## Uvssa, UV-stimulated scaffold protein A in Mus musculus [Q9D479]

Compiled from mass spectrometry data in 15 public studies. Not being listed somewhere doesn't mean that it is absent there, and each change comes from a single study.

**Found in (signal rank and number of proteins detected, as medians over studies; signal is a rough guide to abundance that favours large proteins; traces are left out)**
cortical GFP-negative cells; #1400 of 3200 (1 study)
MIN6 cells; #4200 of 8300 (1 study)
NIH-3T3 cells; #3800 of 5700 (1 study)
B cells; #4300 of 7000 (2 studies, 4100 to 4500)
T cells; #4100 of 6100 (1 study)
glomeruli; #5200 of 9700 (1 study)
microglia; #4500 of 7000 (1 study)
podocytes; #4900 of 7400 (1 study)

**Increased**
450 mOsm/l medium vs 350 mOsm/l control, both at 37 °C, in quiescent primary lung fibroblasts from mice, grown to confluence in culture: 1.4× (n=2)

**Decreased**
LPS + IL-4 stimulation vs naive, in primary B cells from mouse lymph nodes, activated in culture: 8.3× (n=3)
activated vs naive, in primary B cells from mouse lymph nodes: 3.1× (n=3)
LPS and IL-4 (24 h) vs naive, in CD19+ B cells sorted from lymph nodes of adult C57BL/6 mice: 3.6× (n=3)
anti-CD40 (40 h) vs naive, in B cells purified from lymph nodes of adult C57BL/6 mice: 6× (n=3)
anti-CD40 + IL-4 (40 h) vs naive, in B cells purified from lymph nodes of adult C57BL/6 mice: 19× (n=3)
anti-IgM (40 h) vs naive, in B cells purified from lymph nodes of adult C57BL/6 mice: 23× (n=3)
anti-IgM + anti-CD40 (40 h) vs naive, in B cells purified from lymph nodes of adult C57BL/6 mice: 26× (n=3)
anti-IgM + anti-CD40 + IL-4 (40 h) vs naive, in B cells purified from lymph nodes of adult C57BL/6 mice: 29× (n=3)
CD3/CD28 activation for 24 h vs non-stimulated, empty vector, in primary CD4+ T cells from mice transduced with an empty vector: 1.6× (n=4)
CD3/CD28 activation for 48 h vs non-stimulated, empty vector, in primary CD4+ T cells from mice transduced with an empty vector: 2.1× (n=4)
CD3/CD28 stimulation for 48 h vs not stimulated, Foxk1 knockout, in CD8+ T cells from wild-type mice: 2.4× (n=4)
LPS (24 h) vs untreated, in wild type cells, in immortalized adult-derived mouse microglial (IMG) cells: 1.6× (n=3)
Slc6a6 (TauT) knockout vs wild type, in Lin-negative leukemia stem cells sorted from spleens of leukemic mice: 1.9× (n=5)

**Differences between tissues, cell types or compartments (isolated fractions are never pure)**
GFP-positive interneurons vs GFP-negative cells, both from sham mice, in Mus musculus: 2.5× lower (n=6)

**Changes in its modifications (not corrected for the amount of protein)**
S403 phosphorylation (Q9D479): chronic insulin vs untreated, both insulin-stimulated, in mouse 3T3-L1 adipocytes differentiated in culture: 1.5× lower (n=4)
S403 phosphorylation (Q9D479): quizartinib (24 h) vs untreated, in mouse Ba/F3 cells expressing FLT3-ITD with the insertion in the juxtamembrane domain: 2.5× higher (n=4)
S403 phosphorylation (Q9D479): 450 mOsm/l medium vs 350 mOsm/l control, both at 37 °C, in quiescent primary lung fibroblasts from mice, grown to confluence in culture: 1.4× higher (n=2)